## TARS2 (Threonine--tRNA ligase, mitochondrial) in Homo sapiens (entries 1 to 220 of 662)

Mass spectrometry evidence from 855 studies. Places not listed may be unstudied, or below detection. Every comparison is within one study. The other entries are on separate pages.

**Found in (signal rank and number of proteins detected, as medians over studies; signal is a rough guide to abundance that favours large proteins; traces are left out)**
* prostate tumor orthograft (Homo sapiens with Mus musculus); #290 of 3000 (1 study)
* soleus muscle; #480 of 5800 (1 study)
* metastatic pancreatic ductal adenocarcinoma tumor; #590 of 7000 (1 study)
* Flp-In T-REx 293 cells; #730 of 8300 (1 study)
* NCI-H929 cells; #810 of 8500 (1 study)
* GSC456 glioblastoma stem cells; #790 of 7000 (1 study)
* intestine; #490 of 2600 (1 study)
* D283 Med cells; #950 of 9600 (1 study)
* RC-K8 cells; #910 of 7800 (1 study)
* kidney tubules; #740 of 5000 (1 study)
* jejunal enteroids; #870 of 6700 (1 study)
* pancreatic cancer cells; #880 of 6300 (3 studies, 780 to 3200)
* Hep3B2.1-7 cells; #910 of 6600 (1 study)
* MEL202 R625G-DEG cells; #1100 of 7900 (1 study)
* anterior lens capsule; #900 of 5500 (1 study)
* proximal tubular epithelial cells; #1100 of 6400 (1 study)
* Huh7 cells (Homo sapiens with MERS coronavirus); #1200 of 6900 (1 study)
* VM-Cub-1 cells; #700 of 2400 (1 study)
* RPMI-8226 cells; #1000 of 4900 (3 studies, 210 to 1500)
* NB1 cells; #1300 of 8300 (2 studies, 560 to 2100)
* MD55A3 cells; #1300 of 7700 (1 study)
* HCCLM3 cells; #1100 of 5800 (1 study)
* osteosarcoma cells; #1300 of 7100 (1 study)
* KCNR cells; #1400 of 8700 (1 study)
* kidney tubulointerstitium; #1300 of 6800 (1 study)
* lymphoma cell lines; #1500 of 9100 (1 study)
* MelJuSo cells; #1300 of 6700 (1 study)
* cultured cancer cells; #1500 of 8300 (1 study)
* 293T cells (Homo sapiens with Severe acute respiratory syndrome coronavirus 2); #1400 of 7600 (1 study)
* SNU-C5 cells (Homo sapiens with Escherichia coli); #1600 of 9100 (1 study)
* LP-1 cells; #1500 of 8100 (1 study)
* PEO1 cells; #1400 of 6300 (1 study)
* mesenchymal stem cells; #1400 of 6800 (1 study)
* T2 cells; #1200 of 4700 (1 study)
* medulloblastoma tumor; #1600 of 8300 (1 study)
* KM12C cells; #1400 of 6800 (1 study)
* SNU-C5 cells; #1600 of 8000 (1 study)
* LNCaP cells; #1200 of 5000 (8 studies, middle half 1000 to 1600)
* OPM-2 cells; #1600 of 8100 (1 study)
* NCI-H660 cells; #1700 of 9500 (1 study)
* enteroids; #1400 of 6300 (1 study)
* TT cells; #1600 of 8100 (1 study)
* SW1463 cells; #1700 of 8600 (1 study)
* Huh7 cells (Homo sapiens with Severe acute respiratory syndrome coronavirus 2); #1600 of 7600 (1 study)
* Mast97 cells; #1700 of 8700 (1 study)
* SW1710 cells; #930 of 2500 (1 study)
* LNCaP AI cells; #1500 of 6700 (1 study)
* A2780 cells; #1600 of 7300 (3 studies, 1600 to 1900)
* MAST109 cells; #1800 of 8700 (1 study)
* JJN-3 cells; #1700 of 8400 (1 study)
* cancer cell lines; #1600 of 6900 (2 studies, 1400 to 1800)
* N/TERT-1 keratinocytes; #1600 of 6900 (1 study)
* midbrain organoids; #1500 of 6300 (1 study)
* SIG-M5 cells; #1500 of 5800 (1 study)
* liver spheroids; #1200 of 3700 (2 studies, 980 to 1400)
* 1BR3-hTERT cells; #1700 of 7400 (1 study)
* SNU-423 cells; #1600 of 6600 (1 study)
* MNT-1 cells; #1500 of 5800 (2 studies, 1100 to 1900)
* HEK293T cells; #1400 of 5300 (43 studies, middle half 1200 to 2000)
* UPMD2 cells; #1100 of 3200 (1 study)
* OV231 cells; #1700 of 7200 (1 study)
* LS180 cells; #2100 of 11000 (1 study)
* KYSE-270 cells; #1800 of 8300 (1 study)
* HEK293 cells; #1700 of 6600 (39 studies, middle half 1400 to 2000)
* U1 cells (Homo sapiens with Human immunodeficiency virus 1); #1700 of 6400 (1 study)
* CD4+ T cells; #1800 of 7700 (2 studies, 1500 to 2200)
* 22Rv1 cells; #1500 of 5100 (9 studies, middle half 1400 to 2300)
* SK-N-BE(2) cells; #1700 of 6600 (2 studies, 1600 to 1800)
* NCI-H23 cells; #1600 of 6100 (2 studies, 1300 to 2000)
* SH-SY5Y cells; #1800 of 7500 (11 studies, middle half 1700 to 2800)
* jejunal mucosa; #1700 of 6400 (1 study)
* T-REx-293 cells; #1800 of 7100 (2 studies, 1500 to 2100)
* PC-3 cells; #1700 of 6400 (9 studies, middle half 1500 to 1900)
* 293T cells; #1600 of 5400 (2 studies, 1400 to 1800)
* PNT1A cells; #1600 of 5300 (1 study)
* NALM-6 cells; #2000 of 8100 (1 study)
* hepatocytes; #1300 of 3800 (6 studies, 1000 to 1800)
* Huh7 cells (Homo sapiens with SARS coronavirus); #1800 of 6500 (1 study)
* cultured breast cell line; #1800 of 6900 (1 study)
* RH36 cells; #1400 of 4300 (1 study)
* GP2d cells; #1700 of 6200 (1 study)
* H460 cells; #1800 of 6500 (1 study)
* KM12 cells; #1600 of 5500 (2 studies, 1300 to 2000)
* KM12SM cells; #1800 of 6700 (1 study)
* UPMM3 cells; #1300 of 3200 (1 study)
* SKM-1 cells; #1700 of 6000 (1 study)
* medulloblastoma; #2000 of 7700 (2 studies, 1600 to 2400)
* kidney cortex; #1800 of 6200 (1 study)
* primary hepatocytes; #1600 of 5400 (2 studies, 1500 to 1800)
* UPMM2 cells; #1200 of 3000 (1 study)
* bladder cancer cell lines; #1600 of 4900 (1 study)
* PLB-985 cells; #1700 of 5900 (1 study)
* U-87 MG cells; #1600 of 5200 (4 studies, 350 to 2300)
* colon organoids; #1700 of 5400 (2 studies, 1400 to 2000)
* OCI-AML5 cells; #1800 of 5900 (1 study)
* epithelial cells; #1200 of 2900 (1 study)
* MCF7 and T47D cells; #2000 of 7400 (1 study)
* MCF-7 cells; #1800 of 5600 (24 studies, middle half 1600 to 2100)
* intestinal epithelial cell monolayers; #1700 of 5500 (1 study)
* prostate cancer organoids; #2000 of 7100 (1 study)
* MCF10A cells; #1900 of 6800 (6 studies, 1100 to 2600)
* iPSC-derived cardiac cells; #2000 of 6800 (1 study)
* embryonic stem cells; #2000 of 7200 (5 studies, 1400 to 4000)
* chronic lymphocytic leukemia cells; #1500 of 3800 (3 studies, 1200 to 2800)
* OKF6/TERT1 cells; #1500 of 4100 (1 study)
* pericytes; #1900 of 6500 (1 study)
* lung adenocarcinoma cells; #2000 of 7100 (2 studies, 2000 to 2100)
* retinal pigment epithelium; #2000 of 7100 (1 study)
* PL-21 cells; #1800 of 5700 (1 study)
* BT-474 cells; #1800 of 5800 (4 studies, 1400 to 2800)
* jejunal enterocytes; #1900 of 6200 (1 study)
* RT-112 cells; #1200 of 2600 (1 study)
* OCI-AML3 cells; #1800 of 5200 (2 studies, 1700 to 1800)
* OCI-Ly1 cells; #2200 of 7900 (1 study)
* ovarian tumor; #2100 of 7300 (3 studies, 2000 to 3000)
* SK-BR-3 cells; #1800 of 5600 (1 study)
* BE(2)-C cells; #2100 of 7400 (1 study)
* Merkel cell carcinoma xenograft tumor (Homo sapiens with Mus musculus); #2600 of 11000 (1 study)
* giant cell tumor of bone cells; #2100 of 7000 (1 study)
* AMO-1 cells; #1600 of 3900 (2 studies, 1500 to 1600)
* TEX cells; #2000 of 6800 (1 study)
* QBI-293 cells; #2100 of 7000 (1 study)
* UT-7 cells; #1900 of 5900 (1 study)
* THP-1 cells (Homo sapiens with Mycobacterium marinum); #1400 of 3100 (1 study)
* iPSC-derived cardiomyocytes; #2000 of 6100 (6 studies, 1400 to 4300)
* mobilized peripheral blood CD34+ cells; #2300 of 8300 (1 study)
* patient-derived tumoroids; #2000 of 6600 (1 study)
* occipital artery; #1600 of 4200 (1 study)
* pericytes (Homo sapiens with Severe acute respiratory syndrome coronavirus 2); #2000 of 6500 (1 study)
* MM.1S cells; #1900 of 5600 (8 studies, middle half 1600 to 2300)
* LN-229 cells; #1400 of 2900 (1 study)
* NCI-H1568 cells; #2100 of 7200 (1 study)
* prostate cancer cells; #1700 of 4500 (4 studies, 840 to 2400)
* AML cells; #2000 of 5800 (4 studies, 1500 to 2700)
* RS4;11 cells; #2000 of 5800 (1 study)
* tumor; #2000 of 6200 (1 study)
* A431 cells; #2300 of 7900 (3 studies, 2000 to 2800)
* CD4+ CAR-T cells; #1800 of 5100 (1 study)
* intestinal organoid monolayers (Homo sapiens with microbial community); #2100 of 6300 (1 study)
* HEL92.1.7 cells; #2000 of 5800 (1 study)
* VL-17A cells; #2000 of 6100 (1 study)
* H1299 cells; #2300 of 7500 (2 studies, 1600 to 2900)
* liver metastasis; #2200 of 7000 (1 study)
* pancreatic stroma; #1900 of 5300 (1 study)
* K562 cells; #2000 of 6200 (19 studies, middle half 2000 to 2400)
* DAOY cells; #2000 of 5900 (2 studies, 1700 to 2400)
* pericytes (Homo sapiens with Human immunodeficiency virus 1 with Severe acute respiratory syndrome coronavirus 2); #2100 of 6500 (1 study)
* HMy2.C1R cells; #2300 of 7700 (1 study)
* colon goblet cells; #2200 of 6800 (1 study)
* LS1034 cells; #2300 of 7900 (1 study)
* skin tumor; #2100 of 6500 (1 study)
* gastric cancer cell lines; #2300 of 7500 (1 study)
* cardiac microtissue; #1500 of 3300 (1 study)
* PSN1 cells; #2500 of 8900 (1 study)
* A549-ACE2 cells; #1900 of 5100 (3 studies, 1800 to 2900)
* Huh7 cells; #2300 of 7500 (8 studies, middle half 2000 to 2500)
* RMG-1 cells; #1300 of 2500 (1 study)
* iPSC-derived myoblasts; #2000 of 5700 (1 study)
* HL-60 cells; #2000 of 5500 (4 studies, 1700 to 2600)
* SK-N-BE(2) cells (Homo sapiens with Human alphaherpesvirus 3); #2000 of 5600 (1 study)
* Ramos cells; #2000 of 5500 (4 studies, 1700 to 2600)
* SK-MEL-28 cells; #2200 of 7000 (2 studies, 1900 to 2500)
* transplanted colon organoids; #1800 of 4700 (1 study)
* A549-ACE2 cells (Homo sapiens with Severe acute respiratory syndrome coronavirus 2); #2000 of 5700 (2 studies, 1900 to 2200)
* RD cells; #2400 of 7700 (2 studies, 1300 to 3400)
* Huh1 cells; #2100 of 5900 (2 studies, 1800 to 2300)
* choroid plexus organoids; #2200 of 6300 (1 study)
* MM6 cells; #2100 of 5900 (1 study)
* THP-1 cells; #1900 of 5100 (15 studies, middle half 1600 to 2400)
* HD-MB03 cells; #1800 of 4300 (2 studies, 1600 to 2000)
* limbal epithelial stem cells; #1700 of 4100 (1 study)
* A-498 cells; #2300 of 7400 (1 study)
* ME-1 cells; #2100 of 5800 (1 study)
* HAP1 cells; #2300 of 7100 (11 studies, middle half 1600 to 2500)
* THP-1 macrophages (Homo sapiens with Vaccinia virus); #2300 of 7200 (1 study)
* Caco-2 cells; #2100 of 6000 (4 studies, 1000 to 3200)
* pluripotent stem cells; #2100 of 5600 (1 study)
* OV81.2 cells; #2300 of 7200 (1 study)
* osteoblasts; #2300 of 7100 (1 study)
* iPSC-derived microglia; #2300 of 6700 (2 studies, 2100 to 2400)
* HEK293 Flp-In cells; #2500 of 8400 (1 study)
* SNU-387 cells; #2200 of 6300 (2 studies, 870 to 3500)
* induced pluripotent stem cells; #2400 of 7700 (15 studies, middle half 2200 to 2900)
* iPSC-derived neural cells; #2500 of 8300 (1 study)
* SD-1 cells; #2100 of 5700 (1 study)
* DU145 cells; #2200 of 6200 (2 studies, 1900 to 2500)
* KG-1 cells; #2200 of 6000 (1 study)
* MIA PaCa-2 cells; #2200 of 6100 (8 studies, middle half 1600 to 2400)
* liver; #1900 of 4800 (16 studies, middle half 1600 to 2400)
* liver sinusoidal endothelial cells; #2300 of 6800 (1 study)
* colorectal adenoma; #2000 of 5200 (2 studies, 1500 to 2500)
* bone marrow plasma cells; #2000 of 4900 (2 studies, 1600 to 2300)
* craniopharyngioma; #2000 of 5300 (1 study)
* colorectal cancer organoids; #2200 of 6300 (2 studies, 1500 to 3000)
* HepG2 cells; #2200 of 5800 (21 studies, middle half 1700 to 2600)
* BT-20 cells; #2200 of 6000 (2 studies, 1800 to 2600)
* OE33 cells; #2100 of 5500 (1 study)
* Ewing sarcoma cells; #2400 of 7300 (1 study)
* temporal artery; #1800 of 4200 (1 study)
* MEG-01 cells; #2400 of 7300 (2 studies, 1900 to 3000)
* Calu-3 cells (Homo sapiens with Severe acute respiratory syndrome coronavirus 2); #2500 of 7400 (3 studies, 2200 to 3300)
* trophectoderm-like cells; #2700 of 8600 (1 study)
* ovarian carcinoma; #1900 of 4400 (1 study)
* COR-L24 cells; #2700 of 8500 (1 study)
* cultured adipocytes; #2200 of 6000 (1 study)
* CD34+ hematopoietic stem/progenitor cells; #2400 of 7000 (1 study)
* heart left ventricle; #2400 of 6800 (2 studies, 2200 to 2600)
* glioblastoma cells; #2300 of 6400 (5 studies, 1300 to 3400)
* EOL-1 cells; #2200 of 5900 (1 study)
* NCI-H1975 cells; #2200 of 5500 (2 studies, 1800 to 2500)
* DLD-1 cells; #2200 of 5600 (6 studies, 1100 to 3300)
* 1321N1 cells; #3000 of 11000 (1 study)
* bone marrow mesenchymal stem cells; #2400 of 7100 (1 study)
* A549 cells (Homo sapiens with Influenza A virus); #2700 of 8800 (2 studies, 1800 to 3700)
* SW620 cells; #2400 of 6800 (3 studies, 2200 to 3500)
* ML-2 cells; #2200 of 5800 (1 study)
* PC-3 and PC-3M cells; #1500 of 2600 (1 study)
* A549 cells (Homo sapiens with Simian adenovirus Y25 with Severe acute respiratory syndrome coronavirus 2); #2300 of 6400 (1 study)
* U937 cells; #2200 of 5800 (5 studies, 1600 to 2300)
* 451Lu cells; #1900 of 4000 (1 study)